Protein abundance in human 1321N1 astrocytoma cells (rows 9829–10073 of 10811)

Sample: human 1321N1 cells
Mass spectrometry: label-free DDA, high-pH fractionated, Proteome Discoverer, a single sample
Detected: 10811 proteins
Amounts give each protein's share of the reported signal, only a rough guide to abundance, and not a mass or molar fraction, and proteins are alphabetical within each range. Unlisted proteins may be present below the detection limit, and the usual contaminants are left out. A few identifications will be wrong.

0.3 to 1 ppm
Protein sprouty homolog 1 (SPRY1) [O43609]
Toll-like receptor 1 (TLR1) [Q15399]
Transmembrane protein 79 (TMEM79) [Q9BSE2]

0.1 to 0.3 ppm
Alpha/beta hydrolase domain-containing protein 17C (ABHD17C) [Q6PCB6]
Costars family protein ABRACL (ABRACL) [Q9P1F3]
A disintegrin and metalloproteinase with thrombospondin motifs 12 (ADAMTS12) [P58397]
A disintegrin and metalloproteinase with thrombospondin motifs 7 (ADAMTS7) [Q9UKP4]
Arf-GAP with GTPase, ANK repeat and PH domain-containing protein 2 (AGAP2) [Q99490]
Alpha-protein kinase 3 (ALPK3) [Q96L96]
DNA dC->dU-editing enzyme APOBEC-3G (APOBEC3G) [Q9HC16]
Rho guanine nucleotide exchange factor 3 (ARHGEF3) [Q9NR81]
Arrestin domain-containing protein 3 (ARRDC3) [Q96B67]
Ankyrin repeat and SOCS box protein 13 (ASB13) [Q8WXK3]
Acid-sensing ion channel 1 (ASIC1) [P78348]
Sodium/potassium-transporting ATPase subunit alpha-2 (ATP1A2) [P50993]
BMP and activin membrane-bound inhibitor homolog (BAMBI) [Q13145]
Bcl-2-binding component 3, isoforms 1/2 (BBC3) [Q9BXH1]
Gamma-butyrobetaine dioxygenase (BBOX1) [O75936]
Bcl-2-related protein A1 (BCL2A1) [Q16548]
Apoptosis facilitator Bcl-2-like protein 14 (BCL2L14) [Q9BZR8]
BICD family-like cargo adapter 1 (BICDL1) [Q6ZP65]
Baculoviral IAP repeat-containing protein 7 (BIRC7) [Q96CA5]
Bcl-2-related ovarian killer protein (BOK) [Q9UMX3]
ADP-ribosyl cyclase/cyclic ADP-ribose hydrolase 2 (BST1) [Q10588]
Butyrophilin subfamily 3 member A1 (BTN3A1) [O00481]
Uncharacterized protein C11orf24 (C11orf24) [Q96F05]
Uncharacterized protein C11orf52 (C11orf52) [Q96A22]
Carbonic anhydrase 4 (CA4) [P22748]
Calmodulin-binding transcription activator 2 (CAMTA2) [O94983]
Caspase recruitment domain-containing protein 14 (CARD14) [Q9BXL6]
N-acetylneuraminate (7)9-O-acetyltransferase (CASD1) [Q96PB1]
Coiled-coil domain-containing protein 57 (CCDC57) [Q2TAC2]
Cyclin-G1 (CCNG1) [P51959]
Centriole, cilia and spindle-associated protein (CCSAP) [Q6IQ19]
CD180 antigen (CD180) [Q99467]
M-phase inducer phosphatase 1 (CDC25A) [P30304]
Cadherin-related family member 2 (CDHR2) [Q9BYE9]
Tumor suppressor ARF (CDKN2A) [Q8N726]
Centromere protein M (CENPM) [Q9NSP4]
Ceramide synthase 1 (CERS1) [P27544]
Cell growth regulator with EF hand domain protein 1 (CGREF1) [Q99674]
Cx9C motif-containing protein 4 (CMC4) [P56277]
Contactin-1 (CNTN1) [Q12860]
Collagen alpha-1(XIX) chain (COL19A1) [Q14993]
C3 and PZP-like alpha-2-macroglobulin domain-containing protein 8 (CPAMD8) [Q8IZJ3]
Cytokine receptor-like factor 1 (CRLF1) [O75462]
Macrophage colony-stimulating factor 1 (CSF1) [P09603]
Cytochrome P450 4V2 (CYP4V2) [Q6ZWL3]
Dysbindin domain-containing protein 1 (DBNDD1) [Q9H9R9]
ATP-dependent RNA helicase DDX19B (DDX19B) [Q9UMR2]
Homeobox protein DLX-3 (DLX3) [O60479]
Scavenger receptor cysteine-rich domain-containing protein DMBT1 (DMBT1) [Q9UGM3]
Dermatan-sulfate epimerase-like protein (DSEL) [Q8IZU8]
Probable E3 ubiquitin-protein ligase DTX3 (DTX3) [Q8N9I9]
E3 ubiquitin-protein ligase DTX4 (DTX4) [Q9Y2E6]
Dual specificity tyrosine-phosphorylation-regulated kinase 3 (DYRK3) [O43781]
Cilium assembly protein DZIP1 (DZIP1) [Q86YF9]
RNA polymerase II elongation factor ELL3 (ELL3) [Q9HB65]
Ectonucleoside triphosphate diphosphohydrolase 7 (ENTPD7) [Q9NQZ7]
Ephrin type-A receptor 7 (EPHA7) [Q15375]
ERC protein 2 (ERC2) [O15083]
Erythroferrone (ERFE) [Q4G0M1]
Serine/threonine-protein kinase/endoribonuclease IRE2 (ERN2) [Q76MJ5]
ERO1-like protein beta (ERO1B) [Q86YB8]
Protein C-ets-2 (ETS2) [P15036]
Protein EVI2B (EVI2B) [P34910]
Protein FAM131B (FAM131B) [Q86XD5]
F-box/LRR-repeat protein 16 (FBXL16) [Q8N461]
F-box only protein 16 (FBXO16) [Q8IX29]
F-box/WD repeat-containing protein 4 (FBXW4) [P57775]
Fibroblast growth factor-binding protein 1 (FGFBP1) [Q14512]
Fibroblast growth factor receptor 2 (FGFR2) [P21802]
Filamin A-interacting protein 1-like (FILIP1L) [Q4L180]
Four-jointed box protein 1 (FJX1) [Q86VR8]
Vascular endothelial growth factor receptor 3 (FLT4) [P35916]
FERM domain-containing protein 4B (FRMD4B) [Q9Y2L6]
Follistatin-related protein 3 (FSTL3) [O95633]
Frizzled-7 (FZD7) [O75084]
Polypeptide N-acetylgalactosaminyltransferase 6 (GALNT6) [Q8NCL4]
Guanylate-binding protein 3 (GBP3) [Q9H0R5]
Glycerophosphodiester phosphodiesterase domain-containing protein 5 (GDPD5) [Q8WTR4]
Glucose-fructose oxidoreductase domain-containing protein 1 (GFOD1) [Q9NXC2]
Glutathione hydrolase 6 (GGT6) [Q6P531]
Glycerol kinase 5 (GK5) [Q6ZS86]
G protein-regulated inducer of neurite outgrowth 3 (GPRIN3) [Q6ZVF9]
Glutathione peroxidase 3 (GPX3) [P22352]
G protein-coupled receptor kinase 3 (GRK3) [P35626]
Glutathione S-transferase theta-2B (GSTT2B) [P0CG30]
tRNA-queuosine alpha-mannosyltransferase (GTDC1) [Q4AE62]
Transcription cofactor HES-6 (HES6) [Q96HZ4]
Hematopoietically-expressed homeobox protein HHEX (HHEX) [Q03014]
Hypoxia-inducible lipid droplet-associated protein (HILPDA) [Q9Y5L2]
Hepatocyte nuclear factor 4-gamma (HNF4G) [Q14541]
Homeobox protein Hox-A10 (HOXA10) [P31260]
Homeobox protein Hox-D3 (HOXD3) [P31249]
Heparan sulfate glucosamine 3-O-sulfotransferase 3A1 (HS3ST3A1) [Q9Y663]
Heparan-sulfate 6-O-sulfotransferase 2 (HS6ST2) [Q96MM7]
11-beta-hydroxysteroid dehydrogenase type 2 (HSD11B2) [P80365]
Serine protease HTRA1 (HTRA1) [Q92743]
Iduronate 2-sulfatase (IDS) [P22304]
Intraflagellar transport protein 43 homolog (IFT43) [Q96FT9]
Integrator complex subunit 6-like (INTS6L) [Q5JSJ4]
Interferon regulatory factor 8 (IRF8) [Q02556]
Integrin alpha-IIb (ITGA2B) [P08514]
KAT8 regulatory NSL complex subunit 1-like protein (KANSL1L) [A0AUZ9]
Kelch repeat and BTB domain-containing protein 8 (KBTBD8) [Q8NFY9]
Uncharacterized protein KIAA0232 (KIAA0232) [Q92628]
KICSTOR subunit 2 (KICS2) [Q96MD2]
Mast/stem cell growth factor receptor Kit (KIT) [P10721]
Killer cell lectin-like receptor subfamily G member 2 (KLRG2) [A4D1S0]
Importin subunit alpha-6 (KPNA5) [O15131]
Purine nucleoside phosphorylase LACC1 (LACC1) [Q8IV20]
Low-density lipoprotein receptor class A domain-containing protein 3 (LDLRAD3) [Q86YD5]
Galectin-9 (LGALS9) [O00182]
Endothelial lipase (LIPG) [Q9Y5X9]
Leishmanolysin-like peptidase (LMLN) [Q96KR4]
E3 ubiquitin-protein ligase LNX (LNX1) [Q8TBB1]
Lysyl oxidase homolog 4 (LOXL4) [Q96JB6]
Leucine-rich repeat and fibronectin type III domain-containing protein 1 (LRFN1) [Q9P244]
Leucine-rich repeat and coiled-coil domain-containing protein 1 (LRRCC1) [Q9C099]
Leucine rich adaptor protein 1-like (LURAP1L) [Q8IV03]
Mastermind-like domain-containing protein 1 (MAMLD1) [Q13495]
MANSC domain-containing protein 1 (MANSC1) [Q9H8J5]
Methyl-CpG-binding domain protein 6 (MBD6) [Q96DN6]
Protein Mdm4 (MDM4) [O15151]
Major facilitator superfamily domain-containing protein 12 (MFSD12) [Q6NUT3]
Mitochondrial dynamics protein MID49 (MIEF2) [Q96C03]
Matrix metalloproteinase-16 (MMP16) [P51512]
MOB kinase activator 3C (MOB3C) [Q70IA8]
NADH-ubiquinone oxidoreductase chain 1 (MT-ND1) [P03886]
Myotubularin-related protein 11 (MTMR11) [A4FU01]
Protein MTSS 1 (MTSS1) [O43312]
Transcriptional activator Myb (MYB) [P10242]
Inactive N-acetylated-alpha-linked acidic dipeptidase-like protein 2 (NAALADL2) [Q58DX5]
Neurocalcin-delta (NCALD) [P61601]
Serine/threonine-protein kinase Nek11 (NEK11) [Q8NG66]
Nicolin-1 (NICN1) [Q9BSH3]
Nidogen-2 (NID2) [Q14112]
Atrial natriuretic peptide receptor 3 (NPR3) [P17342]
Neuronal pentraxin-1 (NPTX1) [Q15818]
Neuritin (NRN1) [Q9NPD7]
Neurotensin/neuromedin N (NTS) [P30990]
Olfactomedin-like protein 2A (OLFML2A) [Q68BL7]
ORM1-like protein 3 (ORMDL3) [Q8N138]
OTU domain-containing protein 1 (OTUD1) [Q5VV17]
Inactive ubiquitin thioesterase OTULINL (OTULINL) [Q9NUU6]
Polyadenylate-binding protein 1-like (PABPC1L) [Q4VXU2]
Polyadenylate-binding protein 4-like (PABPC4L) [P0CB38]
Pappalysin-1 (PAPPA) [Q13219]
Partitioning defective 6 homolog alpha (PARD6A) [Q9NPB6]
Protocadherin-9 (PCDH9) [Q9HC56]
Protocadherin beta-2 (PCDHB2) [Q9Y5E7]
Protein-L-isoaspartate O-methyltransferase domain-containing protein 1 (PCMTD1) [Q96MG8]
Polycystin-1 (PKD1) [P98161]
Serine/threonine-protein kinase PLK4 (PLK4) [O00444]
Myelin proteolipid protein (PLP1) [P60201]
Protein TMEPAI (PMEPA1) [Q969W9]
POU domain, class 3, transcription factor 2 (POU3F2) [P20265]
Peroxisome proliferator-activated receptor gamma (PPARG) [P37231]
Ras-related protein Rab-19 (RAB19) [A4D1S5]
Ras-related protein Rab-36 (RAB36) [O95755]
Ras-associating and dilute domain-containing protein (RADIL) [Q96JH8]
RNA-binding protein 20 (RBM20) [Q5T481]
RNA-binding protein with multiple splicing (RBPMS) [Q93062]
CAAX prenyl protease 2 (RCE1) [Q9Y256]
Receptor expression-enhancing protein 1 (REEP1) [Q9H902]
Rho-related GTP-binding protein RhoU (RHOU) [Q7L0Q8]
Beta-citrylglutamate synthase B (RIMKLB) [Q9ULI2]
Ras and Rab interactor-like protein (RINL) [Q6ZS11]
Roundabout homolog 2 (ROBO2) [Q9HCK4]
Reactive oxygen species modulator 1 (ROMO1) [P60602]
Tyrosine-protein kinase transmembrane receptor ROR2 (ROR2) [Q01974]
Radial spoke head 1 homolog (RSPH1) [Q8WYR4]
Arginine/serine-rich protein 1 (RSRP1) [Q9BUV0]
Runt-related transcription factor 2 (RUNX2) [Q13950]
Sterile alpha motif domain-containing protein 10 (SAMD10) [Q9BYL1]
Sodium channel protein type 9 subunit alpha (SCN9A) [Q15858]
Protein sidekick-2 (SDK2) [Q58EX2]
Short-chain dehydrogenase/reductase family 42E member 1 (SDR42E1) [Q8WUS8]
Selenoprotein K (SELENOK) [Q9Y6D0]
Semaphorin-4F (SEMA4F) [O95754]
SH2B adapter protein 3 (SH2B3) [Q9UQQ2]
Solute carrier family 22 member 3 (SLC22A3) [O75751]
Mitochondrial glutamate carrier 2 (SLC25A18) [Q9H1K4]
Mitochondrial adenyl nucleotide antiporter SLC25A23 (SLC25A23) [Q9BV35]
Mitoferrin-1 (SLC25A37) [Q9NYZ2]
Equilibrative nucleoside transporter 3 (SLC29A3) [Q9BZD2]
Solute carrier family 35 member E2B (SLC35E2B) [P0CK96]
Large neutral amino acids transporter small subunit 4 (SLC43A2) [Q8N370]
Small integral membrane protein 19 (SMIM19) [Q96E16]
Small integral membrane protein 8 (SMIM8) [Q96KF7]
Spermine oxidase (SMOX) [Q9NWM0]
Suppressor of cytokine signaling 2 (SOCS2) [O14508]
VPS10 domain-containing receptor SorCS1 (SORCS1) [Q8WY21]
SPRY domain-containing SOCS box protein 3 (SPSB3) [Q6PJ21]
STE20-related kinase adapter protein beta (STRADB) [Q9C0K7]
Succinyl-CoA:glutarate CoA-transferase (SUGCT) [Q9HAC7]
Sulfotransferase 1B1 (SULT1B1) [O43704]
Synapsin-2 (SYN2) [Q92777]
Synaptotagmin-like protein 5 (SYTL5) [Q8TDW5]
TANK-binding kinase 1-binding protein 1 (TBKBP1) [A7MCY6]
T-box transcription factor TBX2 (TBX2) [Q13207]
Thromboxane-A synthase (TBXAS1) [P24557]
Tectonic-2 (TCTN2) [Q96GX1]
Tesmin (TESMIN) [Q9Y4I5]
Tissue factor pathway inhibitor (TFPI) [P10646]
THAP domain-containing protein 3 (THAP3) [Q8WTV1]
Thrombospondin-4 (THBS4) [P35443]
TM2 domain-containing protein 1 (TM2D1) [Q9BX74]
Transmembrane protease serine 3 (TMPRSS3) [P57727]
Two pore channel protein 2 (TPCN2) [Q8NHX9]
UL16-binding protein 1 (ULBP1) [Q9BZM6]
Uroplakin-3b-like protein 2 (UPK3BL2) [E5RIL1]
Ubiquinol-cytochrome c reductase complex assembly factor 4 (UQCC4) [Q4G0I0]
Ubiquitin carboxyl-terminal hydrolase 45 (USP45) [Q70EL2]
Tubulinyl-Tyr carboxypeptidase 1 (VASH1) [Q7L8A9]
von Willebrand factor A domain-containing protein 2 (VWA2) [Q5GFL6]
Protein Wnt-5b (WNT5B) [Q9H1J7]
Zinc finger protein 141 (ZNF141) [Q15928]
Zinc finger protein 180 (ZNF180) [Q9UJW8]
Zinc finger protein 182 (ZNF182) [P17025]
Zinc finger protein 212 (ZNF212) [Q9UDV6]
Zinc finger protein 235 (ZNF235) [Q14590]
Zinc finger protein 239 (ZNF239) [Q16600]
Zinc finger protein 260 (ZNF260) [Q3ZCT1]
Zinc finger protein 268 (ZNF268) [Q14587]
Zinc finger protein 283 (ZNF283) [Q8N7M2]
Zinc finger protein 324B (ZNF324B) [Q6AW86]
Zinc finger protein 441 (ZNF441) [Q8N8Z8]
Zinc finger protein 486 (ZNF486) [Q96H40]
Zinc finger protein 510 (ZNF510) [Q9Y2H8]
Zinc finger protein 511 (ZNF511) [Q8NB15]
Zinc finger protein 525 (ZNF525) [Q8N782]
Zinc finger protein 543 (ZNF543) [Q08ER8]
Zinc finger protein 549 (ZNF549) [Q6P9A3]
Zinc finger protein 595 (ZNF595) [Q8IYB9]
Zinc finger protein 605 (ZNF605) [Q86T29]
Zinc finger protein 684 (ZNF684) [Q5T5D7]
Zinc finger protein 688 (ZNF688) [P0C7X2]
Zinc finger protein 761 (ZNF761) [Q86XN6]
Zinc finger protein 764 (ZNF764) [Q96H86]
Zinc finger protein 808 (ZNF808) [Q8N4W9]
Zinc finger protein 90 (ZNF90) [Q03938]
U2 small nuclear ribonucleoprotein auxiliary factor 35 kDa subunit-related protein 2 (ZRSR2) [Q15696]
Zinc finger and SCAN domain-containing protein 16 (ZSCAN16) [Q9H4T2]